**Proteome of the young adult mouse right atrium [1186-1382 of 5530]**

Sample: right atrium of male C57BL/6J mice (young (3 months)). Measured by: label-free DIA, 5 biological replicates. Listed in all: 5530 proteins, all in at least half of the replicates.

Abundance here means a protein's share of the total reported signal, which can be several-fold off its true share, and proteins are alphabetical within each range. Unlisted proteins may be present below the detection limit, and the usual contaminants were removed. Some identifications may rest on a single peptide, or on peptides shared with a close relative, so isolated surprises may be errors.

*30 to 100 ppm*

| symbol | protein id |
| --- | --- |
| Abcb10 | Q9JI39 |
| Abcb9 | Q9JJ59 |
| Acaca | Q5SWU9 |
| Ace | P09470 |
| Acly | Q91V92 |
| Add3 | Q9QYB5 |
| Afm | O89020 |
| Agk | Q9ESW4 |
| Ago2 | Q8CJG0 |
| Agpat2 | Q8K3K7 |
| Aimp2 | Q8R010 |
| Alad | P10518 |
| Aldh1l2 | Q8K009 |
| Aldh7a1 | Q9DBF1 |
| Apex1 | P28352 |
| Appl1 | Q8K3H0 |
| Arf6 | P62331 |
| As3mt | Q91WU5 |
| Asah1 | Q9WV54 |
| Atp1b3 | P97370 |
| Atp6v1a | P50516 |
| Atpaf1 | Q811I0 |
| Bcl2l13 | P59017 |
| Ca1 | P13634 |
| Cacna2d1 | O08532 |
| Camk2a | P11798 |
| Ccn2 | P29268 |
| Cdh13 | Q9WTR5 |
| Cdipt | Q8VDP6 |
| Cenpv | Q9CXS4 |
| Cfb | P04186 |
| Chchd7 | Q8K2Q5 |
| Cilp2 | D3Z7H8 |
| Cisd2 | Q9CQB5 |
| Clec3b | P43025 |
| Clic1 | Q9Z1Q5 |
| Clint1 | Q99KN9 |
| Clptm1 | Q8VBZ3 |
| Copg1 | Q9QZE5 |
| Cops2 | P61202 |
| Coq10b | Q3THF9 |
| Coro1b | Q9WUM3 |
| Cotl1 | Q9CQI6 |
| Cpne1 | Q8C166 |
| Cpq | Q9WVJ3 |
| Csnk1a1 | Q8BK63 |
| Cttn | Q60598 |
| Cul5 | Q9D5V5 |
| Cxadr | P97792 |
| Dbi | P31786 |
| Ddx19a | Q61655 |
| Dek | Q7TNV0 |
| Denr | Q9CQJ6 |
| Derl1 | Q99J56 |
| Dhdh | Q9DBB8 |
| Dlg1 | Q811D0 |
| Dnm3 | Q8BZ98 |
| Dpp4 | P28843 |
| Dsg2 | O55111 |
| Echdc3 | Q9D7J9 |
| Ecm1 | Q61508 |
| Ecsit | Q9QZH6 |
| Efemp1 | Q8BPB5 |
| Efhd2 | Q9D8Y0 |
| Eif2a | Q8BJW6 |
| Eif3d | O70194 |
| Eif3h | Q91WK2 |
| Eif3j1/Eif3j2 | Q3UGC7 |
| Eif3l | Q8QZY1 |
| Eif4g2 | Q62448 |
| Eprs1 | Q8CGC7 |
| Erp29 | P57759 |
| Esyt1 | Q3U7R1 |
| Fbln1 | Q08879 |
| Fech | P22315 |
| Fmo1 | P50285 |
| G6pdx | Q00612 |
| Gfer | P56213 |
| Gk | Q64516 |
| Gpcpd1 | Q8C0L9 |
| Gsk3b | Q9WV60 |
| Gspt1 | Q8R050 |
| Gstt1 | Q64471 |
| Hagh | Q99KB8 |
| Hccs | P53702 |
| Hint2 | Q9D0S9 |
| Hmgn5 | Q9JL35 |
| Hras | Q61411 |
| Hspa4l | P48722 |
| Hsph1 | Q61699 |
| Ilf2 | Q9CXY6 |
| Ipo7 | Q9EPL8 |
| Iqgap1 | Q9JKF1 |
| Isca1 | Q9D924 |
| Itga8 | A2ARA8 |
| Lcp1 | Q61233 |
| Lipe | P54310 |
| Lmcd1 | Q8VEE1 |
| Lmod1 | Q8BVA4 |
| Lnpk | Q7TQ95 |
| Lrpap1 | P55302 |
| Matr3 | Q8K310 |
| Mgll | O35678 |
| Mrpl10 | Q3TBW2 |
| Mrpl11 | Q9CQF0 |
| Mrpl15 | Q9CPR5 |
| Mrpl38 | Q8K2M0 |
| Mrpl4 | Q9DCU6 |
| Mrpl44 | Q9CY73 |
| Mrpl47 | Q8K2Y7 |
| Mrpl53 | Q9D1H8 |
| Mrpl58 | Q8R035 |
| Mthfd1 | Q922D8 |
| Mtm1 | Q9Z2C5 |
| Mypn | Q5DTJ9 |
| Naalad2 | Q9CZR2 |
| Nadk2 | Q8C5H8 |
| Nae1 | Q8VBW6 |
| Ncln | Q8VCM8 |
| Nono | Q99K48 |
| Npepl1 | Q6NSR8 |
| Nqo2 | Q9JI75 |
| Nudc | O35685 |
| Nup155 | Q99P88 |
| Osbpl1a | Q91XL9 |
| Oxsr1 | Q6P9R2 |
| Pals2 | Q9JLB0 |
| Pam16 | Q9CQV1 |
| Papln | Q9EPX2 |
| Pcyt1a | P49586 |
| Pdcd10 | Q8VE70 |
| Pdia4 | P08003 |
| Pdlim4 | P70271 |
| Pitpna | P53810 |
| Pnpla8 | Q8K1N1 |
| Pnpo | Q91XF0 |
| Ppil1 | Q9D0W5 |
| Ppm1k | Q8BXN7 |
| Ppme1 | Q8BVQ5 |
| Prkaca | P05132 |
| Prpf19 | Q99KP6 |
| Psmb2 | Q9R1P3 |
| Psmd6 | Q99JI4 |
| Ranbp1 | P34022 |
| Rpl28 | P41105 |
| Rpl3l | E9PWZ3 |
| Rpn2 | Q9DBG6 |
| Rps14 | P62264 |
| Rps27l | Q6ZWY3 |
| Rras2 | P62071 |
| Ruvbl1 | P60122 |
| Ruvbl2 | Q9WTM5 |
| Safb | D3YXK2 |
| Sarnp | Q9D1J3 |
| Sars1 | P26638 |
| Sbds | P70122 |
| Sbk2 | P0C5K1 |
| Septin8 | Q8CHH9 |
| Septin9 | Q80UG5 |
| Serbp1 | Q9CY58 |
| Sh3glb1 | Q9JK48 |
| Slc12a7 | Q9WVL3 |
| Slc25a51 | Q5HZI9 |
| Snrpa1 | P57784 |
| Snx5 | Q9D8U8 |
| Spag9 | Q58A65 |
| Stard10 | Q9JMD3 |
| Stat5a | P42230 |
| Steap3 | Q8CI59 |
| Steap4 | Q923B6 |
| Stx4 | P70452 |
| Stxbp1 | O08599 |
| Sun2 | Q8BJS4 |
| Syne1 | Q6ZWR6 |
| Synpo2 | Q91YE8 |
| Tbrg4 | Q91YM4 |
| Thy1 | P01831 |
| Timm13 | P62075 |
| Timm29 | Q8BGX2 |
| Timmdc1 | Q8BUY5 |
| Tm9sf2 | P58021 |
| Tm9sf3 | Q9ET30 |
| Tmem160 | Q9D938 |
| Tpp2 | Q64514 |
| Trip10 | Q8CJ53 |
| Tsg101 | Q61187 |
| Ttr | P07309 |
| U2af2 | P26369 |
| Uggt1 | Q6P5E4 |
| Urod | P70697 |
| Vbp1 | P61759 |
| Vps36 | Q91XD6 |
| Vtn | P29788 |
| Xpnpep3 | B7ZMP1 |
| Yes1 | Q04736 |
| Ywhaq | P68254 |
| Zyx | Q62523 |